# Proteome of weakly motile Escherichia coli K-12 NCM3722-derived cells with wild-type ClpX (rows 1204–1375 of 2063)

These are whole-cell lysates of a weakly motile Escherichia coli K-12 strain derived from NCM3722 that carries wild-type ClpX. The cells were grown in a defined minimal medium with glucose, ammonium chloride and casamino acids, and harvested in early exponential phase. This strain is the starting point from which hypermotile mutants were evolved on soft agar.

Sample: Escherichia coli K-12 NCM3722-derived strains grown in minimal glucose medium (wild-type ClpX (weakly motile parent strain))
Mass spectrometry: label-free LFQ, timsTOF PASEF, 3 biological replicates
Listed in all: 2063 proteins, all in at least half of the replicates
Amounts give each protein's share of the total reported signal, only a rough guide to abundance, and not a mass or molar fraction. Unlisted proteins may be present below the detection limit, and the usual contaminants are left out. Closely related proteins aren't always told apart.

| Rank | Gene | Accession | Name | Amount (ppm) |
| --- | --- | --- | --- | --- |
| 1204 | AA953_RS06230(apaH) | WP_000257192.1 | diadenosine tetraphosphatase | 75 |
| 1205 | hslJ | P52644 | Heat shock protein HslJ | 75 |
| 1206 | metB | P00935 | Cystathionine gamma-synthase | 75 |
| 1207 | AA953_RS03360(cpxP) | WP_001223800.1 | periplasmic protein CpxP | 75 |
| 1208 | AA953_RS20475(pcm) | WP_000254708.1 | protein-L-isoaspartate O-methyltransferase | 75 |
| 1209 | AA953_RS02960(tatB) | WP_000459594.1 | sec-independent translocase | 75 |
| 1210 | AA953_RS15605(yeaK) | WP_000138043.1 | hypothetical protein | 74 |
| 1211 | AA953_RS13030(ymjA) | WP_001015110.1 | DUF2543 domain-containing protein | 74 |
| 1212 | AA953_RS08105(xseB) | WP_001124935.1 | exodeoxyribonuclease 7 small subunit | 74 |
| 1213 | AA953_RS00755(glpR) | WP_000815099.1 | transcriptional regulator | 73 |
| 1214 | AA953_RS22165(dnaG) | WP_000918827.1 | DNA primase | 73 |
| 1215 | AA953_RS21985(nudF) | WP_000917117.1 | ADP-ribose pyrophosphatase | 73 |
| 1216 | AA953_RS12785(yciA) | WP_000108160.1 | acyl-CoA thioesterase | 73 |
| 1217 | AA953_RS18920(eutC) | WP_000372316.1 | ethanolamine ammonia-lyase light chain | 73 |
| 1218 | AA953_RS18290(truA) | WP_001283586.1 | tRNA pseudouridine synthase A | 73 |
| 1219 | AA953_RS18810(pdxK) | WP_000096674.1 | pyridoxine kinase | 72 |
| 1220 | AA953_RS12545(lolB) | WP_001130692.1 | outer membrane lipoprotein LolB | 72 |
| 1221 | ybiU | P75791 | Uncharacterized protein YbiU | 72 |
| 1222 | recC | P07648 | RecBCD enzyme subunit RecC | 72 |
| 1223 | AA953_RS07950(yaiE) | WP_000941942.1 | UPF0345 family protein | 72 |
| 1224 | kdgK | P37647 | 2-dehydro-3-deoxygluconokinase | 72 |
| 1225 | yjgM | P39337 | Uncharacterized N-acetyltransferase YjgM | 71 |
| 1226 | AA953_RS02810(cyaY) | WP_000999947.1 | protein CyaY | 71 |
| 1227 | AA953_RS03785(nudC) | WP_000373940.1 | NADH pyrophosphatase | 71 |
| 1228 | lepB | P00803 | Signal peptidase I | 71 |
| 1229 | AA953_RS20250(pncC) | WP_000132231.1 | nicotinamide-nucleotide amidohydrolase PncC | 71 |
| 1230 | yahJ | P77554 | Uncharacterized protein YahJ | 71 |
| 1231 | yqjH | Q46871 | NADPH-dependent ferric-chelate reductase | 71 |
| 1232 | AA953_RS15710(yeaY) | WP_000290576.1 | hypothetical protein | 71 |
| 1233 | AA953_RS04550(cutA) | WP_000883400.1 | cation tolerance protein CutA | 71 |
| 1234 | AA953_RS16785(sbcB) | WP_001393574.1 | Chain A, Structure Of E. Coli Exonuclease I In Complex With A 5cy-dt13 Oligonucleotide | 71 |
| 1235 | AA953_RS23005(argR) | WP_001257846.1 | arginine repressor | 70 |
| 1236 | AA953_RS14540(ynfB) | WP_000705211.1 |  | 70 |
| 1237 | AA953_RS13005(sapD) | WP_001128858.1 | peptide transport system ATP-binding protein SapD | 70 |
| 1238 | fruA | P20966 | PTS system fructose-specific EIIB'BC component | 70 |
| 1239 | AA953_RS22300(uxaC) | WP_000187442.1 | uronate isomerase | 70 |
| 1240 | AA953_RS11190(pqiC) | WP_000759120.1 | DUF330 domain-containing protein | 70 |
| 1241 | tyrA | P07023 | T-protein | 69 |
| 1242 | pspE | P23857 | Thiosulfate sulfurtransferase PspE | 69 |
| 1243 | plsC | P26647 | 1-acyl-sn-glycerol-3-phosphate acyltransferase | 69 |
| 1244 | AA953_RS08445(qmcA) | WP_000904502.1 | paraslipin | 69 |
| 1245 | AA953_RS18255(ubiX) | WP_000825700.1 | 3-octaprenyl-4-hydroxybenzoate carboxy-lyase partner protein | 69 |
| 1246 | yeiR | P33030 | Zinc chaperone YeiR | 69 |
| 1247 | panZ | P37613 | PanD regulatory factor | 69 |
| 1248 | recG | P24230 | ATP-dependent DNA helicase RecG | 69 |
| 1249 | AA953_RS05890(lplA) | WP_000105884.1 | lipoate-protein ligase A | 69 |
| 1250 | AA953_RS01050(nikR) | WP_001190062.1 | nickel responsive regulator | 68 |
| 1251 | dbpA | P21693 | ATP-dependent RNA helicase DbpA | 68 |
| 1252 | AA953_RS03380(cdh) | WP_001326656.1 | CDP-diacylglycerol pyrophosphatase | 68 |
| 1253 | yaeR | P52096 | Uncharacterized protein YaeR | 68 |
| 1254 | uspF | P37903 | Universal stress protein F | 68 |
| 1255 | iclR | P16528 | Transcriptional repressor IclR | 68 |
| 1256 | yffS | P76550 | Uncharacterized protein YffS | 67 |
| 1257 | yhdE | P25536 | dTTP/UTP pyrophosphatase | 67 |
| 1258 | AA953_RS14315(ydfH) | WP_000215549.1 | transcriptional regulator | 67 |
| 1259 | AA953_RS13835(ydcY) | WP_000018633.1 | DUF2526 family protein | 67 |
| 1260 | AA953_RS11470(yccJ) | WP_001143120.1 | uncharacterized protein b1003 | 67 |
| 1261 | AA953_RS16020(ruvA) | WP_000580323.1 | Chain A, Escherichia Coli Ruva Protein At Ph 4.9 And Room Temperature | 67 |
| 1262 | AA953_RS15400(astC) | WP_000081983.1 | succinylornithine aminotransferase | 67 |
| 1263 | yddE | P37757 | Uncharacterized isomerase YddE | 67 |
| 1264 | fetA | P77279 | Probable iron export ATP-binding protein FetA | 67 |
| 1265 | AA953_RS17320(pbpG) | WP_001319943.1 | D-alanyl-D-alanine endopeptidase, partial | 66 |
| 1266 | ydgJ | P77376 | Uncharacterized oxidoreductase YdgJ | 66 |
| 1267 | waaO | P27128 | Lipopolysaccharide glucosyltransferase WaaO | 66 |
| 1268 | AA953_RS08470(tesA) | WP_001295836.1 | arylesterase | 66 |
| 1269 | AA953_RS12680(ychJ) | WP_001307143.1 | SEC-C motif domain protein | 66 |
| 1270 | AA953_RS15730(yoaC) | WP_001111995.1 | DUF1889 domain-containing protein | 66 |
| 1271 | yhjD | P37642 | Inner membrane protein YhjD | 66 |
| 1272 | fsaA | P78055 | Fructose-6-phosphate aldolase 1 | 66 |
| 1273 | AA953_RS20690(barA) | WP_000186450.1 | signal transduction histidine kinase | 65 |
| 1274 | mlaA | P76506 | Intermembrane phospholipid transport system lipoprotein MlaA | 65 |
| 1275 | AA953_RS08170(bolA) | WP_000973448.1 | protein BolA | 65 |
| 1276 | csdA | Q46925 | Cysteine desulfurase CsdA | 65 |
| 1277 | AA953_RS16810(yeeZ) | WP_000754737.1 | protein YeeZ | 65 |
| 1278 | AA953_RS23410(orf5) | WP_000911324.1 | protein TrbH | 65 |
| 1279 | yciK | P31808 | Uncharacterized oxidoreductase YciK | 65 |
| 1280 | yfgJ | P76575 | Uncharacterized protein YfgJ | 65 |
| 1281 | phoQ | P23837 | Sensor protein PhoQ | 65 |
| 1282 | yjhU | P39356 | Uncharacterized transcriptional regulator YjhU | 64 |
| 1283 | modF | P31060 | ABC transporter ATP-binding protein ModF | 64 |
| 1284 | AA953_RS09295(gltL) | WP_000631384.1 | arginine transporter ATP-binding subunit | 64 |
| 1285 | AA953_RS00705(bioH) | WP_001060070.1 | pimeloyl-[acyl-carrier protein] methyl ester esterase | 64 |
| 1286 | yebF | P33219 | Protein YebF | 64 |
| 1287 | rdsA | P37631 | Ribosomal RNA dihydrouridine synthase | 64 |
| 1288 | yiiQ | P32160 | Uncharacterized protein YiiQ | 64 |
| 1289 | AA953_RS21840(exbD) | WP_001240712.1 | biopolymer transporter ExbD | 63 |
| 1290 | AA953_RS00630(yrfF) | WP_000104533.1 | RcsCDB-response attenuator, inner membrane protein | 63 |
| 1291 | AA953_RS06900(rnhB) | WP_000569430.1 | ribonuclease HII | 63 |
| 1292 | AA953_RS07765(frmR) | WP_001141271.1 | transcriptional regulator | 63 |
| 1293 | AA953_RS00995(tusA) | WP_000130621.1 | sulfurtransferase TusA | 63 |
| 1294 | AA953_RS06465(lpxC) | WP_000595482.1 | UDP-3-O-[3-hydroxymyristoyl] N-acetylglucosamine deacetylase | 63 |
| 1295 | AA953_RS01795(envC) | WP_001214147.1 | AmiB activator | 63 |
| 1296 | AA953_RS15965(edd) | WP_001069467.1 | 6-phosphogluconate dehydratase protein | 63 |
| 1297 | moaE | P30749 | Molybdopterin synthase catalytic subunit | 62 |
| 1298 | AA953_RS16085(cutC) | WP_001185741.1 | copper homeostasis protein CutC | 62 |
| 1299 | AA953_RS04100(alr) | WP_001147328.1 | alanine racemase | 62 |
| 1300 | rstA | P52108 | Transcriptional regulatory protein RstA | 62 |
| 1301 | AA953_RS02205(yidR) | WP_001336371.1 | DUF3748 family protein | 62 |
| 1302 | yeaO | P76243 | Uncharacterized protein YeaO | 62 |
| 1303 | cueO | P36649 | Multicopper oxidase CueO | 62 |
| 1304 | tcdA | Q46927 | tRNA threonylcarbamoyladenosine dehydratase | 62 |
| 1305 | AA953_RS00795(glgX) | WP_000192523.1 | glycogen debranching enzyme | 62 |
| 1306 | htrL | P25666 | Protein HtrL | 62 |
| 1307 | mak | P23917 | Fructokinase | 62 |
| 1308 | ydjF | P77721 | Uncharacterized HTH-type transcriptional regulator YdjF | 62 |
| 1309 | ybaL | P39830 | Putative cation/proton antiporter YbaL | 62 |
| 1310 | AA953_RS18675(nupC) | WP_000376337.1 | nucleoside permease | 61 |
| 1311 | AA953_RS04715(tsaE) | WP_000981977.1 | tRNA threonylcarbamoyladenosine biosynthesis protein TsaE | 61 |
| 1312 | AA953_RS12045(ldtC) | WP_000598207.1 | peptidoglycan-binding protein LysM | 61 |
| 1313 | AA953_RS16120(cheZ) | WP_000983609.1 | protein phosphatase CheZ | 61 |
| 1314 | ycgM | P76004 | Oxaloacetate tautomerase YcgM | 61 |
| 1315 | AA953_RS19845(ppnK) | WP_001059169.1 | NAD(+) kinase | 60 |
| 1316 | AA953_RS05045(yjgA) | WP_000166270.1 | hypothetical protein | 60 |
| 1317 | yajL | Q46948 | Protein/nucleic acid deglycase 3 | 60 |
| 1318 | AA953_RS00825(gntR) | WP_000730252.1 | GntR family transcriptional regulator | 60 |
| 1319 | AA953_RS04725(mutL) | WP_001122505.1 | DNA mismatch repair protein MutL | 60 |
| 1320 | yicH | P31433 | AsmA family protein YicH | 60 |
| 1321 | AA953_RS12460(emtA) | WP_001301104.1 | murein transglycosylase | 60 |
| 1322 | AA953_RS12155(nudJ) | WP_000476093.1 | NUDIX hydrolase | 60 |
| 1323 | AA953_RS19285(xseA) | WP_000937912.1 | exodeoxyribonuclease VII large subunit | 59 |
| 1324 | AA953_RS22780(mlaB) | WP_000004488.1 | phospholipid ABC transporter substrate-binding protein | 59 |
| 1325 | AA953_RS22600(yhbS) | WP_000908554.1 | N-acetyltransferase | 59 |
| 1326 | ansB | P00805 | L-asparaginase 2 | 59 |
| 1327 | AA953_RS09290(rihA) | WP_001207520.1 | pyrimidine-specific ribonucleoside hydrolase RihA | 59 |
| 1328 | rcsC | P0DMC5 | Sensor histidine kinase RcsC | 59 |
| 1329 | AA953_RS20730(syd) | WP_000342431.1 | protein Syd | 59 |
| 1330 | AA953_RS03995(malE) | WP_000695387.1 | maltose-binding periplasmic protein | 58 |
| 1331 | dkgA | Q46857 | Methylglyoxal reductase DkgA | 58 |
| 1332 | AA953_RS10490(mntR) | WP_000091016.1 | transcriptional regulator MntR | 58 |
| 1333 | AA953_RS00365(yheO) | WP_000091466.1 | transcriptional regulator | 58 |
| 1334 | nrdE | P39452 | Ribonucleoside-diphosphate reductase 2 subunit alpha | 58 |
| 1335 | pmrD | P37590 | Signal transduction protein PmrD | 58 |
| 1336 | AA953_RS21975(cpdA) | WP_000444747.1 | phosphodiesterase | 58 |
| 1337 | AA953_RS00635(yrfG) | WP_001295168.1 | GMP/IMP nucleotidase | 58 |
| 1338 | AA953_RS04295(alsR(rpiR)) | WP_000083216.1 | RpiR family transcriptional regulator | 58 |
| 1339 | dhaL | P76014 | PEP-dependent dihydroxyacetone kinase, ADP-binding subunit DhaL | 58 |
| 1340 | AA953_RS20225(csrA) | WP_000906486.1 | carbon storage regulator | 57 |
| 1341 | AA953_RS15045(sufS) | WP_000577988.1 | cysteine desulfurase | 57 |
| 1342 | AA953_RS11785(dinI) | WP_001217754.1 | DNA-damage-inducible protein I | 57 |
| 1343 | feoB | P33650 | Fe(2+) transporter FeoB | 57 |
| 1344 | AA953_RS11455(cbpA) | WP_000420621.1 | curved DNA-binding protein | 57 |
| 1345 | ubiI | P25535 | 2-octaprenylphenol hydroxylase | 57 |
| 1346 | AA953_RS22565(diaA) | WP_001158034.1 | Chain A, Crystal Structure Of Escherichia Coli Diaa | 57 |
| 1347 | AA953_RS12760(cls) | WP_000214516.1 | cardiolipin synthase A | 57 |
| 1348 | AA953_RS02195(ibpA) | WP_001243437.1 | heat-shock protein IbpA | 57 |
| 1349 | AA953_RS23510(ccdA) | WP_000813634.1 | antitoxin CcdA | 57 |
| 1350 | AA953_RS07660(codB) | WP_000076233.1 | cytosine permease | 57 |
| 1351 | AA953_RS04765(nsrR) | WP_001177639.1 | HTH-type transcriptional repressor NsrR, partial | 57 |
| 1352 | AA953_RS15035(ldtE) | WP_000817105.1 | transpeptidase | 57 |
| 1353 | AA953_RS05755(dnaT) | WP_000098818.1 | primosomal protein DnaI | 56 |
| 1354 | recD | P04993 | RecBCD enzyme subunit RecD | 56 |
| 1355 | AA953_RS16285(uvrC) | WP_001283421.1 | excinuclease ABC subunit C | 56 |
| 1356 | putP | P07117 | Sodium/proline symporter | 56 |
| 1357 | rna | P21338 | Ribonuclease I | 56 |
| 1358 | sufD | P77689 | Iron-sulfur cluster assembly protein SufD | 56 |
| 1359 | AA953_RS08525(allR) | WP_000141275.1 | transcriptional regulator | 55 |
| 1360 | AA953_RS06990(gmhB) | WP_001140187.1 | D,D-heptose 1,7-bisphosphate phosphatase, partial | 55 |
| 1361 | AA953_RS20480(surE) | WP_001295182.1 | 5/3-nucleotidase SurE | 55 |
| 1362 | ycjX | P76046 | Ras-like GTPase YcjX | 55 |
| 1363 | AA953_RS09585(ybgJ) | WP_001188343.1 | carboxylase | 55 |
| 1364 | AA953_RS15185(ydiU) | WP_000175703.1 | UPF0061 family protein | 55 |
| 1365 | AA953_RS19620(rpoE) | WP_001295364.1 | ECF RNA polymerase sigma-E factor | 55 |
| 1366 | AA953_RS12540(ispE) | WP_001260332.1 | 4-diphosphocytidyl-2-C-methyl-D-erythritol kinase | 55 |
| 1367 | AA953_RS22960(sspB) | WP_000366129.1 | unnamed protein product | 55 |
| 1368 | AA953_RS14680(tus) | WP_000135181.1 | DNA replication terminus site-binding protein | 55 |
| 1369 | fpr | P28861 | Flavodoxin/ferredoxin--NADP reductase | 55 |
| 1370 | ybjP | P75818 | Uncharacterized lipoprotein YbjP | 55 |
| 1371 | AA953_RS06110(fkpB) | WP_000004655.1 | peptidyl-prolyl cis-trans isomerase | 55 |
| 1372 | priC | P23862 | Replication restart protein PriC | 54 |
| 1373 | mrr | P24202 | Type IV methyl-directed restriction enzyme EcoKMrr | 54 |
| 1374 | AA953_RS08295(hha) | WP_001291435.1 | hemolysin expression-modulating protein Hha | 54 |
| 1375 | repE | P03856 | Replication initiation protein | 54 |